== Eukaryotic initiation factor 4A-II (Eif4a2) in Mus musculus (entries 1 to 224 of 448) ==

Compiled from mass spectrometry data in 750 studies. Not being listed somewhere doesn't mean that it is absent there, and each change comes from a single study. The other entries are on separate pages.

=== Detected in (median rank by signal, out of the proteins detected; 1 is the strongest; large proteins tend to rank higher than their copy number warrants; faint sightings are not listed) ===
- pancreatic epithelial cells [no. 75 of 5400 (1 study)]
- hematopoietic progenitor cells [no. 120 of 6600 (1 study)]
- submandibular gland [no. 110 of 3900 (1 study)]
- gastric epithelial cells [no. 140 of 4400 (1 study)]
- intestinal epithelial cells [no. 240 of 7300 (1 study)]
- brain interstitial fluid [no. 65 of 510 (1 study)]
- colon (Mus musculus with Citrobacter rodentium) [no. 210 of 4700 (1 study)]
- hippocampal graft (Homo sapiens with Mus musculus) [no. 270 of 7600 (1 study)]
- thoracic aorta [no. 280 of 7900 (1 study)]
- cortico-hippocampal neurons [no. 210 of 3800 (1 study)]
- cultured microglia [no. 310 of 7000 (1 study)]
- rectus femoris muscle [no. 210 of 2700 (1 study)]
- embryonic cerebral cortex [no. 320 of 6200 (2 studies, 73 to 570)]
- BV-2 cells [no. 320 of 6000 (3 studies, 150 to 1500)]
- sublingual gland [no. 260 of 3900 (1 study)]
- ventral tegmental area [no. 250 of 3200 (1 study)]
- C2C12 cells [no. 380 of 7200 (1 study)]
- Paneth cells [no. 310 of 4600 (1 study)]
- hippocampal CA pyramidal cell layer [no. 280 of 3800 (1 study)]
- pancreatic islets [no. 300 of 4100 (6 studies, 100 to 790)]
- Paneth cells (Mus musculus with Salmonella enterica) [no. 320 of 4600 (1 study)]
- dentate gyrus granule cell layer [no. 290 of 3700 (1 study)]
- muscle [no. 290 of 3500 (3 studies, 200 to 680)]
- brainstem [no. 360 of 5000 (2 studies, 350 to 370)]
- dorsal root ganglion [no. 460 of 7900 (3 studies, 430 to 490)]
- round spermatids [no. 410 of 6100 (2 studies, 310 to 510)]
- naive CD8+ T cells [no. 360 of 4700 (2 studies, 270 to 450)]
- plantaris muscle [no. 91 of 300 (1 study)]
- tibialis anterior muscle [no. 240 of 2000 (3 studies, 130 to 630)]
- triceps brachii muscle [no. 240 of 2000 (1 study)]
- neural progenitor cells [no. 380 of 4600 (2 studies, 41 to 720)]
- astrocytes [no. 480 of 6800 (2 studies, 350 to 600)]
- testis [no. 410 of 4800 (10 studies, middle half 200 to 500)]
- brain [no. 400 of 4400 (41 studies, middle half 320 to 720)]
- pancreatic cancer organoids [no. 440 of 5100 (1 study)]
- glomeruli [no. 610 of 9700 (1 study)]
- cerebral cortex [no. 420 of 4500 (15 studies, middle half 340 to 640)]
- spleen B cells [no. 480 of 5900 (2 studies, 170 to 790)]
- marginal zone B cells [no. 440 of 4900 (1 study)]
- splenic marginal zone B cells [no. 440 of 4900 (1 study)]
- bone marrow-derived macrophages [no. 510 of 6300 (6 studies, 120 to 4300)]
- frontal cortex [no. 420 of 4200 (3 studies, 360 to 1600)]
- reticulocytes [no. 290 of 2000 (1 study)]
- bone marrow inflammatory monocytes [no. 530 of 6700 (1 study)]
- nucleus accumbens [no. 280 of 1900 (3 studies, 190 to 740)]
- hippocampus [no. 420 of 4000 (45 studies, middle half 300 to 600)]
- hypothalamus [no. 420 of 3900 (7 studies, 250 to 580)]
- peripheral nerve [no. 370 of 2900 (1 study)]
- primary neurons [no. 500 of 5000 (2 studies, 460 to 540)]
- granulosa cells [no. 400 of 3200 (1 study)]
- medial prefrontal cortex [no. 370 of 2400 (1 study)]
- spinal cord [no. 440 of 3300 (6 studies, 340 to 820)]
- podocytes [no. 570 of 5500 (2 studies, 560 to 580)]
- pancreas [no. 530 of 4800 (4 studies, 480 to 760)]
- GT1-7 cells [no. 480 of 3700 (1 study)]
- morula [no. 520 of 4300 (2 studies, 420 to 620)]
- B cells [no. 630 of 6000 (3 studies, 300 to 3800)]
- bEnd.3 cells [no. 590 of 5300 (2 studies, 74 to 1100)]
- adipose tissue [no. 650 of 6500 (1 study)]
- neural retina [no. 650 of 6200 (2 studies, 550 to 750)]
- thalamus [no. 590 of 5200 (2 studies, 440 to 750)]
- late 2-cell embryo [no. 600 of 5200 (2 studies, 480 to 730)]
- cerebellum [no. 500 of 3600 (11 studies, middle half 450 to 920)]
- late 1-cell embryo [no. 620 of 5200 (2 studies, 430 to 800)]
- cortical neurons [no. 630 of 5500 (7 studies, 410 to 2800)]
- natural killer cells [no. 580 of 4600 (2 studies, 170 to 980)]
- motor cortex [no. 390 of 2100 (1 study)]
- orthotopic ovarian tumor [no. 260 of 930 (1 study)]
- skeletal muscle [no. 480 of 3000 (14 studies, middle half 390 to 700)]
- cortical cultures [no. 570 of 4200 (1 study)]
- neuroblastoma tumor [no. 800 of 8200 (2 studies, 44 to 1500)]
- quadriceps muscle [no. 490 of 3100 (3 studies, 310 to 600)]
- C2C12 myotubes [no. 540 of 3700 (4 studies, 220 to 1100)]
- left atrium [no. 640 of 5300 (2 studies, 330 to 960)]
- lens fiber cells [no. 430 of 2300 (1 study)]
- stomach [no. 790 of 7700 (3 studies, 540 to 1800)]
- large intestine [no. 790 of 7300 (1 study)]
- cortex [no. 470 of 2500 (5 studies, 150 to 2500)]
- cortical neurons (Mus musculus with West Nile virus) [no. 650 of 4800 (1 study)]
- hippocampal neurons [no. 860 of 8000 (1 study)]
- anterior presomitic mesoderm [no. 840 of 7500 (1 study)]
- gonadal adipose tissue [no. 780 of 6400 (1 study)]
- retina [no. 600 of 3800 (14 studies, middle half 510 to 840)]
- MIN6 cells [no. 740 of 5600 (2 studies, 230 to 1200)]
- midbrain [no. 700 of 5100 (1 study)]
- cortical cultures (Mus musculus with Human alphaherpesvirus 1) [no. 640 of 4100 (1 study)]
- right atrium [no. 750 of 5500 (2 studies, 380 to 1100)]
- small cell lung cancer cells [no. 770 of 5700 (1 study)]
- posterior presomitic mesoderm [no. 890 of 7400 (1 study)]
- activated B cells [no. 920 of 7800 (2 studies, 150 to 1700)]
- mesangial cells [no. 620 of 3500 (1 study)]
- striatum [no. 730 of 4700 (11 studies, middle half 530 to 1100)]
- lacrimal gland [no. 410 of 1500 (1 study)]
- right ventricle [no. 750 of 4800 (4 studies, 390 to 1100)]
- glomerular endothelial cells [no. 680 of 4000 (1 study)]
- somites [no. 950 of 7500 (1 study)]
- gastrocnemius muscle [no. 530 of 2300 (6 studies, 280 to 590)]
- spleen T cells [no. 640 of 3300 (1 study)]
- kidney glomerulus [no. 1100 of 8800 (1 study)]
- suprachiasmatic nucleus [no. 440 of 1500 (1 study)]
- cone photoreceptors [no. 380 of 1100 (1 study)]
- muscle stem cells [no. 880 of 5900 (2 studies, 530 to 1200)]
- olfactory bulb [no. 700 of 3600 (3 studies, 650 to 1500)]
- small intestine [no. 910 of 6000 (2 studies, 500 to 1300)]
- oocytes [no. 720 of 3600 (4 studies, 29 to 2100)]
- MII oocytes [no. 860 of 5200 (3 studies, 420 to 1500)]
- liver sinusoidal endothelial cells [no. 970 of 6500 (1 study)]
- lens [no. 670 of 3100 (2 studies, 320 to 1000)]
- cortical thymic epithelial cells [no. 670 of 2900 (1 study)]
- hepatocytes [no. 1000 of 6600 (3 studies, 600 to 1300)]
- spinal cord stem cell cultures [no. 890 of 4900 (1 study)]
- kidney [no. 930 of 5100 (25 studies, middle half 880 to 990)]
- prefrontal cortex [no. 990 of 5600 (4 studies, 420 to 2400)]
- embryo head [no. 1100 of 7400 (1 study)]
- cultured hippocampal neurons [no. 890 of 4400 (1 study)]
- diaphragm [no. 1000 of 6100 (1 study)]
- liver endothelial cells [no. 860 of 4100 (1 study)]
- calvarial osteoblasts [no. 940 of 4800 (1 study)]
- corpus callosum [no. 970 of 5100 (2 studies, 820 to 1100)]
- blastocyst [no. 890 of 4300 (4 studies, 450 to 1600)]
- left ventricle [no. 940 of 4700 (6 studies, 380 to 1800)]
- peritoneal macrophages [no. 1100 of 6800 (1 study)]
- brown adipose tissue [no. 760 of 3000 (10 studies, middle half 630 to 880)]
- tenocytes [no. 1100 of 6200 (1 study)]
- hippocampal slice culture [no. 590 of 1800 (1 study)]
- J774A.1 cells [no. 300 of 430 (1 study)]
- superior mesenteric artery [no. 720 of 2400 (1 study)]
- heart left ventricle [no. 740 of 2500 (8 studies, middle half 490 to 990)]
- mixed forebrain culture [no. 850 of 3300 (1 study)]
- urine [no. 670 of 2000 (1 study)]
- liver [no. 1000 of 4500 (85 studies, middle half 770 to 1300)]
- subcutaneous adipose tissue [no. 1200 of 6200 (2 studies, 750 to 1600)]
- subcutaneous white adipose tissue [no. 1200 of 5900 (2 studies, 750 to 1600)]
- soleus muscle [no. 800 of 2700 (5 studies, 320 to 1200)]
- lung adenocarcinoma cells [no. 1200 of 5500 (1 study)]
- pericytes [no. 1100 of 5000 (1 study)]
- brain endothelial cells [no. 1100 of 4900 (4 studies, 690 to 1600)]
- cortical GFP-negative cells [no. 980 of 3900 (2 studies, 450 to 1500)]
- peritoneal exudate cells [no. 1100 of 4700 (1 study)]
- sciatic nerve [no. 1200 of 5500 (6 studies, 340 to 1900)]
- heart infarct border zone [no. 870 of 2900 (1 study)]
- rod photoreceptors [no. 530 of 1100 (1 study)]
- ventral mesencephalon [no. 620 of 1500 (1 study)]
- fibroblasts [no. 1300 of 6400 (2 studies, 980 to 1600)]
- cardiomyocytes [no. 700 of 1800 (3 studies, 500 to 1500)]
- distal colon [no. 1300 of 6000 (1 study)]
- extensor digitorum longus muscle [no. 680 of 1600 (1 study)]
- heart [no. 1000 of 3500 (32 studies, middle half 800 to 1200)]
- lung [no. 1200 of 5400 (20 studies, middle half 1000 to 1700)]
- aorta [no. 1000 of 3600 (5 studies, 660 to 1800)]
- Hoxb8-derived macrophages [no. 1200 of 5100 (2 studies, 270 to 2200)]
- skeletal muscle fibers [no. 710 of 1700 (2 studies, 430 to 980)]
- trachea [no. 620 of 1300 (1 study)]
- circle of Willis [no. 1100 of 4000 (1 study)]
- proximal colon [no. 1400 of 5900 (1 study)]
- medial forebrain bundle [no. 680 of 1500 (1 study)]
- calvaria [no. 1200 of 4600 (1 study)]
- RAW264.7 cells [no. 1300 of 4900 (3 studies, 1000 to 2300)]
- caudate putamen [no. 700 of 1500 (1 study)]
- CGR8 cells [no. 1400 of 6000 (1 study)]
- cardiac outflow tract [no. 1500 of 6200 (1 study)]
- cancer-associated fibroblasts [no. 1400 of 5500 (1 study)]
- ovary [no. 1500 of 6900 (2 studies, 1300 to 1800)]
- jejunum [no. 1400 of 5400 (3 studies, 730 to 3600)]
- CD8+ T cells [no. 1500 of 6100 (14 studies, middle half 1200 to 2700)]
- epididymal white adipose tissue [no. 1300 of 4600 (4 studies, 720 to 2000)]
- peritoneal mast cells [no. 1300 of 4700 (1 study)]
- bone marrow [no. 1700 of 7600 (2 studies, 1100 to 2200)]
- spleen [no. 1500 of 6100 (13 studies, middle half 940 to 1900)]
- cochlea [no. 690 of 1300 (1 study)]
- ileum [no. 1200 of 3800 (2 studies, 880 to 1500)]
- forebrain [no. 1300 of 4700 (2 studies, 570 to 2100)]
- colon [no. 1100 of 3400 (11 studies, middle half 1100 to 1300)]
- microglia [no. 1500 of 6000 (9 studies, middle half 1200 to 1900)]
- visceral adipose tissue [no. 1600 of 6300 (2 studies, 590 to 2600)]
- splenic red pulp macrophages [no. 1600 of 6400 (1 study)]
- prostate [no. 1100 of 3100 (2 studies, 1100 to 1200)]
- CLU177 cells [no. 1300 of 4100 (1 study)]
- EpH4 cells [no. 880 of 1800 (1 study)]
- colon epithelial cells [no. 1600 of 5800 (4 studies, 890 to 2300)]
- flexor digitorum brevis muscle [no. 860 of 1700 (1 study)]
- blood myeloid cells [no. 1600 of 6000 (1 study)]
- spinal cord neural stem cells [no. 1600 of 5400 (1 study)]
- spermatocytes [no. 1800 of 7000 (1 study)]
- intestinal crypt (Paneth cell-enriched) [no. 680 of 1000 (1 study)]
- lung tumor [no. 1500 of 5000 (2 studies, 1200 to 1800)]
- glomerulus [no. 1400 of 4100 (4 studies, 860 to 2500)]
- lung neutrophils [no. 1400 of 4200 (1 study)]
- cerebrospinal fluid [no. 1000 of 2100 (2 studies, 750 to 1300)]
- aortic arch [no. 970 of 1900 (2 studies, 920 to 1000)]
- intestinal villus [no. 720 of 1000 (1 study)]
- cortical astrocytes [no. 1400 of 3900 (2 studies, 510 to 2300)]
- lung fibroblasts [no. 1900 of 7100 (1 study)]
- cecum [no. 1500 of 4200 (1 study)]
- thymus [no. 2000 of 7900 (2 studies, 1700 to 2400)]
- dentate gyrus [no. 1600 of 4700 (1 study)]
- kidney medullary cells [no. 1500 of 4200 (1 study)]
- tail tendon [no. 1200 of 2300 (1 study)]
- pancreatic cancer cells [no. 2000 of 7100 (1 study)]
- skin [no. 1700 of 5100 (2 studies, 160 to 3300)]
- pluripotent stem cells [no. 2000 of 7000 (1 study)]
- TtT/GF cells [no. 1100 of 2000 (1 study)]
- forepaw [no. 1400 of 3500 (1 study)]
- oocytes and preimplantation embryos [no. 1300 of 2600 (1 study)]
- forearm bone [no. 2000 of 6400 (1 study)]
- paw skin [no. 2100 of 6900 (2 studies, 1100 to 3000)]
- intestine [no. 2200 of 7600 (3 studies, 1500 to 3000)]
- retinal progenitor cells [no. 1700 of 4700 (1 study)]
- 1-cell embryo [no. 1200 of 2500 (1 study)]
- bone marrow neutrophils [no. 1700 of 4100 (2 studies, 1100 to 2200)]
- embryonic stem cells [no. 1800 of 4900 (25 studies, middle half 710 to 2000)]
- splenic CD4+ T cells [no. 1100 of 1700 (1 study)]
- embryonic fibroblasts [no. 1900 of 5000 (23 studies, middle half 1200 to 2200)]
- full-grown oocytes [no. 1600 of 3400 (1 study)]
- pelvis [no. 2100 of 6100 (1 study)]
- kidney tubules [no. 2100 of 6100 (2 studies, 2100 to 2200)]
- reprogrammed hepatocytes [no. 1700 of 3800 (1 study)]
- alveolar macrophages [no. 1800 of 4000 (1 study)]
- Th2 cells [no. 2400 of 7200 (2 studies, 270 to 4500)]
- MutuDC cells [no. 2300 of 6400 (1 study)]
- aortic root [no. 1400 of 2400 (1 study)]
- bone marrow-derived macrophages (Mus musculus with Mycobacterium avium) [no. 1300 of 2100 (1 study)]
- Purkinje cells [no. 1500 of 2600 (1 study)]
- embryo [no. 2100 of 5400 (2 studies, 1100 to 3100)]